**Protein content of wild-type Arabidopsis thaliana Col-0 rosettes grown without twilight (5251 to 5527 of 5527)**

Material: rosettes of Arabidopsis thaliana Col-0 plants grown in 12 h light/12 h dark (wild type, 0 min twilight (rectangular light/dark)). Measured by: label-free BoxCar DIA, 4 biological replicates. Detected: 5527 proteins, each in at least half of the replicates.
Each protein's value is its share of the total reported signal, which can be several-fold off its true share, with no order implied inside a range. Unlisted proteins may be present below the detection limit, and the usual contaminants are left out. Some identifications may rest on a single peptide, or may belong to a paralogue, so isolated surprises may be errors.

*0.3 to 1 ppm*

| Gene or accession | Protein id | Description |
| --- | --- | --- |
| ABCB27 | Q0WML0 | ABC transporter B family member 27 |
| At1g05720 | AT1G05720 | selenoprotein family protein |
| AT1G17130 | AT1G17130 | coiled-coil protein (DUF572) |
| At1g20370 | AT1G20370 | Pseudouridine synthase family protein |
| At1g51080 | AT1G51080 | golgin family A protein |
| AT1G72410 | AT1G72410 | COP1-interacting protein-like protein |
| At1g80170 | Q94AJ5 | Probable polygalacturonase At1g80170 |
| At2g20060 | AT2G20060 | Ribosomal protein L4/L1 family |
| AT2G45730.1 | AT2G45730.1 | eukaryotic initiation factor 3 gamma subunit family protein |
| AT3G13420 | AT3G13420 | transmembrane protein |
| AT3G17900 | AT3G17900 | heat-inducible transcription repressor |
| AT3G44850.1 | AT3G44850.1 | Protein kinase superfamily protein |
| AT4G23860 | AT4G23860 | PHD finger protein-like protein |
| AT5G01390 | AT5G01390 | DNAJ heat shock family protein |
| At5g12980 | AT5G12980 | Cell differentiation%2C Rcd1-like protein |
| At5g19050 | AT5G19050 | alpha/beta-Hydrolases superfamily protein |
| At5g40020 | AT5G40020 | Pathogenesis-related thaumatin superfamily protein |
| AT5G49580 | AT5G49580 | Chaperone DnaJ-domain superfamily protein |
| AT5G50310.1 | AT5G50310.1 | Galactose oxidase/kelch repeat superfamily protein |
| AT5G53080.1 | AT5G53080.1 | Tetratricopeptide repeat (TPR)-like superfamily protein |
| At5g54540 | AT5G54540 | Uncharacterized protein |
| AT5G55125 | AT5G55125 | Ribosomal protein L31 |
| AT5G60460 | AT5G60460 | Preprotein translocase Sec%2C Sec61-beta subunit protein |
| At5g63290 | AT5G63290 | Radical SAM superfamily protein |
| BGAL12 | Q9SCV0 | Beta-galactosidase 12 |
| COX11 | Q8GWR0 | Cytochrome c oxidase assembly protein COX11, mitochondrial |
| CYP21-2 | Q8L8W5 | Peptidyl-prolyl cis-trans isomerase CYP21-2 |
| CYP711A1 | B9DFU2 | Cytochrome P450 711A1 |
| DF1 | Q9C6K3 | Trihelix transcription factor DF1 |
| FDM1/FDM2 | Q9S9P3 | Factor of DNA methylation 1 |
| FHIT | F4KEV7 | Bifunctional bis(5'-adenosyl)-triphosphatase/adenylylsulfatase FHIT |
| FLXL4 | Q9FH51 | Protein FLX-like 4 |
| HDA5 | Q8RX28 | Histone deacetylase 5 |
| KAI2 | Q9SZU7 | Probable esterase KAI2 |
| KLCR3 | F4HSX9 | Protein KINESIN LIGHT CHAIN-RELATED 3 |
| MAG5 | Q9FGK9 | Protein transport protein SEC16A homolog |
| MBD11 | Q9LW00 | Methyl-CpG-binding domain-containing protein 11 |
| MIP3 | F4IP69 | Sec1 family domain-containing protein MIP3 |
| MTB | Q94AI4 | N6-adenosine-methyltransferase non-catalytic subunit MTB |
| NAP1 | Q5S2C4 | Protein NAP1 |
| NBR1 | Q9SB64 | Protein NBR1 homolog |
| OTU1 | Q8LG98 | OVARIAN TUMOR DOMAIN-containing deubiquitinating enzyme 1 |
| PBL1 | Q8H186 | Probable serine/threonine-protein kinase PBL1 |
| PLDGAMMA1 | Q9T053 | Phospholipase D gamma 1 |
| RABA1F | Q9FJH0 | Ras-related protein RABA1f |
| RD22 | Q08298 | BURP domain protein RD22 |
| ROPGEF14 | Q56WM6 | Rop guanine nucleotide exchange factor 14 |
| RPL29A | Q9M7X7 | Large ribosomal subunit protein eL29z |
| SAC1 | Q7XZU3 | Phosphatidylinositol-3-phosphatase SAC1 |
| SCD2 | Q8RWD5 | Coiled-coil domain-containing protein SCD2 |
| SCL30 | Q9SNB8 | Scarecrow-like protein 30 |
| SNL2 | Q9LFQ3 | Paired amphipathic helix protein Sin3-like 2 |
| SRK2A | P43291 | Serine/threonine-protein kinase SRK2A |
| TOPP3/TOPP6 | P48483 | Serine/threonine-protein phosphatase PP1 isozyme 3 |
| TOR | Q9FR53 | Serine/threonine-protein kinase TOR |
| VCR | Q9LTT9 | Varicose-related protein |
| VHA-d2 | Q9LHA4 | V-type proton ATPase subunit d2 |

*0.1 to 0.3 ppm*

| Id | Protein id | Protein |
| --- | --- | --- |
| ACX1.2 | Q9ZQP2 | Putative peroxisomal acyl-coenzyme A oxidase 1.2 |
| ACX2 | O65201 | Acyl-coenzyme A oxidase 2, peroxisomal |
| APC7 | Q8VY89 | Anaphase-promoting complex subunit 7 |
| ARS1 | Q9M8S7 | Protein ABA AND ROS SENSITIVE 1 |
| At1g04555 | AT1G04555 | transmembrane protein |
| At1g09290 | AT1G09290 | Uncharacterized protein At1g09290 |
| At1g09520 | AT1G09520 | (thale cress) hypothetical protein |
| At1g10850 | AT1G10850 | Leucine-rich repeat protein kinase family protein |
| At1g32360 | Q9LQM3 | Zinc finger CCCH domain-containing protein 12 |
| AT1G62500.1 | AT1G62500.1 | Bifunctional inhibitor/lipid-transfer protein/seed storage 2S albumin superfamily protein |
| AT1G77700 | AT1G77700 | Pathogenesis-related thaumatin superfamily protein |
| AT2G27060 | AT2G27060 | Leucine-rich repeat protein kinase family protein |
| At2g34300 | Q0WT31 | Probable methyltransferase PMT25 |
| AT2G42310 | AT2G42310 | ESSS subunit of NADH |
| At2g42510 | AT2G42510 | survival motor neuron interacting protein |
| At2g43620 | O22841 | Endochitinase At2g43620 |
| AT2G46780 | AT2G46780 | RNA-binding (RRM/RBD/RNP motifs) family protein |
| AT3G01410 | AT3G01410 | Polynucleotidyl transferase%2C ribonuclease H-like superfamily protein |
| At3g05727 | Q56XB0 | Defensin-like protein 204 |
| At3g12130 | Q9C7C3 | Zinc finger CCCH domain-containing protein 36 |
| AT3G12640 | AT3G12640 | RNA binding (RRM/RBD/RNP motifs) family protein |
| At3g17160 | AT3G17160 | At3g17160 |
| At3g17520 | AT3G17520 | Late embryogenesis abundant protein (LEA) family protein |
| At3g18640 | Q9LIH5 | Zinc finger CCCH domain-containing protein 38 |
| At3g19240 | AT3G19240 | Vacuolar import/degradation%2C Vid27-related protein |
| AT3G22980 | AT3G22980 | Ribosomal protein S5/Elongation factor G/III/V family protein |
| At3g26950 | AT3G26950 | transmembrane protein |
| At3g27150 | Q9LI89 | F-box/kelch-repeat protein At3g27150 |
| At3g47940 | AT3G47940 | DNAJ heat shock family protein |
| AT3G48060 | AT3G48060 | protein SUO |
| At3g54826 | AT3G54826 | Zim17-type zinc finger protein |
| AT3G57000.1 | AT3G57000.1 | nucleolar essential protein-like protein |
| At4g05070 | AT4G05070 | Wound-responsive family protein |
| At4g11410 | AT4G11410 | NAD(P)-binding Rossmann-fold superfamily protein |
| AT4G14301 | AT4G14301 | transmembrane protein |
| At4g31790 | O81769 | Probable diphthine methyl ester synthase |
| At5g01230 | AT5G01230 | S-adenosyl-L-methionine-dependent methyltransferases superfamily protein |
| At5g02560 | Q9LZ46 | Probable histone H2A.4 |
| At5g10060 | AT5G10060 | ENTH/VHS family protein |
| At5g13260 | AT5G13260 | myosin |
| At5g14540 | AT5G14540 | basic salivary proline-rich-like protein (DUF1421) |
| AT5G17270.1 | AT5G17270.1 | Protein prenylyltransferase superfamily protein |
| AT5G24060 | AT5G24060 | Pentatricopeptide repeat (PPR) superfamily protein |
| At5g25590 | AT5G25590 | DNA ligase (DUF630 and DUF632) |
| At5g27820 | AT5G27820 | Ribosomal L18p/L5e family protein |
| AT5G35560 | AT5G35560 | DENN (AEX-3) domain-containing protein |
| AT5G43310.1 | AT5G43310.1 | COP1-interacting protein-like protein |
| At5g44400 | Q9FKU8 | Berberine bridge enzyme-like 26 |
| At5g52882 | AT5G52882 | P-loop containing nucleoside triphosphate hydrolases superfamily protein |
| At5g57370 | AT5G57370 | U4/U6.U5 small nuclear ribonucleoprotein |
| AT5G65170 | AT5G65170 | VQ motif-containing protein |
| ATG4B | Q9M1Y0 | Cysteine protease ATG4b |
| BGAL4 | Q9SCV8 | Beta-galactosidase 4 |
| BHLH140 | Q9M041 | Transcription factor bHLH140 |
| CAN2 | F4IH31 | Staphylococcal-like nuclease CAN2 |
| CBSX6 | Q8GZA4 | CBS domain-containing protein CBSX6 |
| CENH3 | Q8RVQ9 | Histone H3-like centromeric protein CENH3 |
| CRYD | Q84KJ5 | Cryptochrome DASH, chloroplastic/mitochondrial |
| CSU2 | F4HVZ5 | Protein COP1 SUPPRESSOR 2 |
| CWINV5 | Q9LIB9 | Beta-fructofuranosidase, insoluble isoenzyme CWINV5 |
| DEK1 | Q9SMM8 | DEK domain-containing chromatin-associated protein 1 |
| DJ1E | Q9ZV19 | DJ-1 protein homolog E |
| DTX44 | Q84K71 | Protein DETOXIFICATION 44, chloroplastic |
| EP3 | Q9M2U5 | Endochitinase EP3 |
| ERD6 | O04036 | Sugar transporter ERD6 |
| ESP3 | Q8VY00 | Pre-mRNA-splicing factor ATP-dependent RNA helicase DEAH1 |
| FKBP53 | Q93ZG9 | Peptidyl-prolyl cis-trans isomerase FKBP53 |
| FPP6 | Q9C698 | Filament-like plant protein 6 |
| FRO2 | P92949 | Ferric reduction oxidase 2 |
| FY | Q6NLV4 | Flowering time control protein FY |
| GRP3 | Q9SL15 | Glycine-rich protein 3 |
| HRD1A | Q9LW77 | ERAD-associated E3 ubiquitin-protein ligase HRD1A |
| HSR4 | Q8VZG2 | Protein HYPER-SENSITIVITY-RELATED 4 |
| JOX3 | Q9LY48 | Jasmonate-induced oxygenase 3 |
| KELP | O65155 | RNA polymerase II transcriptional coactivator KELP |
| KTI4 | Q8RXD5 | Kunitz trypsin inhibitor 4 |
| LSM2 | Q1H595 | Sm-like protein LSM2 |
| LTP2 | Q9S7I3 | Non-specific lipid-transfer protein 2 |
| MCU2 | Q8VYR0 | Calcium uniporter protein 2, mitochondrial |
| NIH | F4IDQ6 | DExH-box ATP-dependent RNA helicase DExH2 |
| NOC3 | F4IDJ0 | Nucleolar complex-associated protein 3 |
| NUP54 | Q8GYF7 | Nuclear pore complex protein NUP54 |
| PABN2 | Q9FJN9 | Polyadenylate-binding protein 2 |
| PAT07 | Q0WQK2 | Probable protein S-acyltransferase 7 |
| PBP2 | O04313 | PYK10-binding protein 2 |
| PCMP-A2 | Q0WNP3 | Pentatricopeptide repeat-containing protein At4g18520, chloroplastic |
| PDLP2 | Q6NM73 | Plasmodesmata-located protein 2 |
| PER23 | O80912 | Peroxidase 23 |
| PI4KA1 | Q9SXA1 | Phosphatidylinositol 4-kinase alpha 1 |
| PKL | Q9S775 | CHD3-type chromatin-remodeling factor PICKLE |
| POLD1 | Q9LVN7 | DNA polymerase delta catalytic subunit |
| PP2A5 | Q9C5Q9 | Protein PHLOEM PROTEIN 2-LIKE A5 |
| PRMT6 | Q08A71 | Probable protein arginine N-methyltransferase 6 |
| PRP40C | Q9LT25 | Pre-mRNA-processing protein 40C |
| QCR6-1 | Q0WWE3 | Cytochrome b-c1 complex subunit 6-1, mitochondrial |
| RAF20 | Q9SAJ2 | RAF-like serine/threonine-protein kinase 20 |
| RGLG4 | Q9SAL0 | E3 ubiquitin-protein ligase RGLG4 |
| RLPH2 | Q9SR62 | Tyrosine-protein phosphatase RLPH2 |
| RPL34 | Q9LP37 | Large ribosomal subunit protein bL34c |
| SD25 | Q8RWZ5 | G-type lectin S-receptor-like serine/threonine-protein kinase SD2-5 |
| SMG7 | A9QM73 | Nonsense-mediated mRNA decay factor SMG7 |
| SRM1 | Q9FNN6 | Transcription factor SRM1 |
| STKL1 | Q8LG05 | Transcription factor STKL1 |
| SUD1 | F4JKK0 | Probable E3 ubiquitin ligase SUD1 |
| SULTR3;1 | Q9SV13 | Sulfate transporter 3.1 |
| SWI3D | Q8VY05 | SWI/SNF complex subunit SWI3D |
| SYP81 | P59277 | Syntaxin-81 |
| TCP8 | Q9C518 | Transcription factor TCP8 |
| TIM17-3 | Q9LYG1 | Mitochondrial import inner membrane translocase subunit TIM17-3 |
| VIL2 | Q9SUM4 | VIN3-like protein 2 |
| VPS39 | Q8L5Y0 | Vacuolar sorting protein 39 |
| WAG1 | Q9C8M5 | Serine/threonine-protein kinase WAG1 |

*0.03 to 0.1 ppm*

| Id | Protein id | Protein |
| --- | --- | --- |
| AAE2 | Q9SEY5 | Isovalerate--CoA ligase AAE2 |
| APUM6 | Q9C5E7 | Pumilio homolog 6, chloroplastic |
| ASG2 | Q94BQ3 | Protein ALTERED SEED GERMINATION 2 |
| AT1G15810 | AT1G15810 | S15/NS1%2C RNA-binding protein |
| At1g26690 | Q9LQY3 | Transmembrane emp24 domain-containing protein p24delta9 |
| At2g05790 | AT2G05790 | O-Glycosyl hydrolases family 17 protein |
| At2g14610 | P33154 | Pathogenesis-related protein 1 |
| AT2G45700 | AT2G45700 | sterile alpha motif (SAM) domain-containing protein |
| AT3G04710 | AT3G04710 | ankyrin repeat family protein |
| At3g05730 | Q9M9M3 | Defensin-like protein 205 |
| At3g24490 | AT3G24490 | Alcohol dehydrogenase transcription factor Myb/SANT-like family protein |
| AT4G08230 | AT4G08230 | glycine-rich protein |
| At4g14930 | AT4G14930 | Survival protein SurE-like phosphatase/nucleotidase |
| AT4G19450 | AT4G19450 | Major facilitator superfamily protein |
| AT4G28025 | AT4G28025 | Uncharacterized protein At4g28025 |
| At4g31460 | AT4G31460 | Ribosomal L28 family |
| At5g19151 | AT5G19151 | Uncharacterized protein |
| At5g19300 | AT5G19300 | methyltransferase C9orf114 protein |
| At5g52380 | AT5G52380 | VASCULAR-RELATED NAC-DOMAIN 6 |
| At5g67200 | Q93Y06 | Probable inactive receptor kinase At5g67200 |
| ATJ16 | Q8VXV4 | Chaperone protein dnaJ 16 |
| ATXR4 | Q9FG08 | Histone-lysine N-methyltransferase ATXR4 |
| B'GAMMA | Q8RW96 | Serine/threonine protein phosphatase 2A 59 kDa regulatory subunit B' gamma isoform |
| BHLH7/LRL1/UNE12/… | Q93Y00 | Transcription factor bHLH7 |
| CASP | Q9LS42 | Protein CASP |
| EML | Q9M9H3 | Embryogenesis-like protein |
| EX1 | Q93YW0 | Protein EXECUTER 1, chloroplastic |
| GAUT7 | Q9ZVI7 | Probable galacturonosyltransferase 7 |
| GT7 | O81007 | Putative glycosyltransferase 7 |
| IDD5 | Q9ZUL3 | Protein indeterminate-domain 5, chloroplastic |
| IRK | Q9LY03 | Probable LRR receptor-like serine/threonine-protein kinase IRK |
| IRKI | Q9LXU9 | IRK-interacting protein |
| LYK5 | O22808 | Protein LYK5 |
| NRPB9B | Q8L5V0 | DNA-directed RNA polymerases II, IV and V subunit 9B |
| NUDT1 | Q9CA40 | Nudix hydrolase 1 |
| PAE3 | O80731 | Pectin acetylesterase 3 |
| PCMP-H92 | Q9LFL5 | Pentatricopeptide repeat-containing protein At5g16860 |
| PDP1 | F4K4D6 | PWWP domain-containing protein 1 |
| PER57 | Q43729 | Peroxidase 57 |
| PLT5 | Q8VZ80 | Polyol transporter 5 |
| PRP40A | B6EUA9 | Pre-mRNA-processing protein 40A |
| RH46 | Q9LYJ9 | DEAD-box ATP-dependent RNA helicase 46 |
| SGS3 | Q9LDX1 | Protein SUPPRESSOR OF GENE SILENCING 3 |
| TBL45 | O80872 | Protein trichome birefringence-like 45 |
| TET3 | Q9M1E7 | Tetraspanin-3 |
| VPS33 | Q94KJ7 | Vacuolar protein-sorting-associated protein 33 homolog |

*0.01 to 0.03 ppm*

| Gene or accession | Accession | Name |
| --- | --- | --- |
| AT1G53800 | AT1G53800 | muscle M-line assembly protein |
| AT1G56700 | AT1G56700 | Peptidase C15%2C pyroglutamyl peptidase I-like protein |
| AT4G02720.1 | AT4G02720.1 | Ras-induced vulval development antagonist protein |
| At5g48380 | Q9ASS4 | Probably inactive leucine-rich repeat receptor-like protein kinase At5g48380 |
| AT5G55550 | AT5G55550 | RNA-binding (RRM/RBD/RNP motifs) family protein |
| CPK29 | Q8RWL2 | Calcium-dependent protein kinase 29 |
| NADKC | Q0WUY1 | Calmodulin calcium-dependent NAD kinase |
| PAS1 | Q7DMA9 | Peptidyl-prolyl cis-trans isomerase PASTICCINO1 |
| PYD2 | Q9FMP3 | Dihydropyrimidinase |
| SDH2-1 | Q8LBZ7 | Succinate dehydrogenase [ubiquinone] iron-sulfur subunit 1, mitochondrial |
| SEU | Q8W234 | Transcriptional corepressor SEUSS |
| VPS28-2/VPS28-1 | Q9S9T7 | Vacuolar protein sorting-associated protein 28 homolog 2 |

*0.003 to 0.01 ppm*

| Gene or accession | Protein name |
| --- | --- |
| AT3G11450.1 | DnaJ and Myb-like DNA-binding domain-containing protein |
| AT3G52390 | TatD related DNase |
| AT5G23760.1 | Copper transport protein family |
| MEA | Histone-lysine N-methyltransferase MEDEA |
| TFCD | Tubulin-folding cofactor D |
| YAO | U3 snoRNP-associated protein-like YAO |

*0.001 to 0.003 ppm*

| Gene or accession | Protein id | Name |
| --- | --- | --- |
| AT2G18850 | AT2G18850 | SET domain-containing protein |
| AT2G37050 | AT2G37050 | Leucine-rich repeat protein kinase family protein |
| AT4G10630.1 | AT4G10630.1 | Glutaredoxin family protein |
| At4g34420 | AT4G34420 | P-loop containing nucleoside triphosphate hydrolases superfamily protein |
| EXPA8 | O22874 | Expansin-A8 |
| MCTP13 | Q9LZE5 | Multiple C2 domain and transmembrane region protein 13 |
| MLP328 | Q9ZVF3 | MLP-like protein 328 |
| UGT75C1 | Q0WW21 | UDP-glycosyltransferase 75C1 |

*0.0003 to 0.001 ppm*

| Symbol | Accession | Name |
| --- | --- | --- |
| APUM22 | Q9LNI2 | Putative pumilio homolog 22 |
| ARL8C | Q8W4C8 | ADP-ribosylation factor-like protein 8c |
| AT1G07135.1 | AT1G07135.1 | glycine-rich protein |
| At1g17600 | AT1G17600 | Disease resistance protein (TIR-NBS-LRR class) family |
| At2g45070 | P38389 | Protein transport protein Sec61 subunit beta |
| At4g19530 | O49471 | Probable disease resistance protein At4g19530 |
| FAF2 | Q8GXU9 | Protein FANTASTIC FOUR 2 |
| HMGB1 | O49595 | High mobility group B protein 1 |
| JMJ14 | Q8GUI6 | Lysine-specific demethylase JMJ14 |
| LKR/SDH | Q9SMZ4 | Alpha-aminoadipic semialdehyde synthase |
| MED15A | F4I171 | Mediator of RNA polymerase II transcription subunit 15a |
| PAE9 | B9DFR3 | Pectin acetylesterase 9 |
| RBL13 | Q9M1B5 | RHOMBOID-like protein 13 |
| RPL17B | P51413 | Large ribosomal subunit protein uL22y |
| RPL21E | Q9FDZ9 | Large ribosomal subunit protein eL21x/eL21w |
| UBP26 | Q9SCJ9 | Ubiquitin carboxyl-terminal hydrolase 26 |

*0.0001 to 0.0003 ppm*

| Gene or accession | Accession | Protein |
| --- | --- | --- |
| ADS2 | Q9SID2 | Delta-9 acyl-lipid desaturase 2 |
| AT2G24350 | AT2G24350 | RNA binding (RRM/RBD/RNP motifs) family protein |
| AT2G35900 | AT2G35900 | Mal d 1-associated protein |
| At3g49000 | AT3G49000 | RNA polymerase III subunit RPC82 family protein |
| AT5G39600.1 | AT5G39600.1 | 39S ribosomal protein |
| BRG1 | Q9FHE4 | BOI-related E3 ubiquitin-protein ligase 1 |
| GRIP | Q8S2T0 | Protein GRIP |
| PSAD2 | Q9SA56 | Photosystem I reaction center subunit II-2, chloroplastic |
| RBL12 | Q9FZ81 | RHOMBOID-like protein 12, mitochondrial |

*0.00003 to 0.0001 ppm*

| Id | Protein id | Protein name |
| --- | --- | --- |
| At2g17525 | Q84VG6 | Pentatricopeptide repeat-containing protein At2g17525, mitochondrial |
| At3g26580 | AT3G26580 | Tetratricopeptide repeat (TPR)-like superfamily protein |
| AT4G10030.1 | AT4G10030.1 | alpha/beta-Hydrolases superfamily protein |
| CALS7 | Q9SHJ3 | Callose synthase 7 |
| XTH8 | Q8L9A9 | Probable xyloglucan endotransglucosylase/hydrolase protein 8 |

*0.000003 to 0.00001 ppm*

| Gene name | Protein id | Protein |
| --- | --- | --- |
| STY17 | Q8RWL6 | Serine/threonine-protein kinase STY17 |

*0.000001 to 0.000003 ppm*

| Symbol | Accession | Protein |
| --- | --- | --- |
| At3g18410 | Q94C12 | NADH dehydrogenase [ubiquinone] 1 beta subcomplex subunit 10-B |
| NDX | F4JI44 | Nodulin homeobox |

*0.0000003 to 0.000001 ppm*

| Gene name | Protein id | Name |
| --- | --- | --- |
| At2g23520 | AT2G23520 | Pyridoxal phosphate (PLP)-dependent transferases superfamily protein |
| At5g62930 | Q9FM04 | GDSL esterase/lipase At5g62930 |
| TTG1 | Q9XGN1 | Protein TRANSPARENT TESTA GLABRA 1 |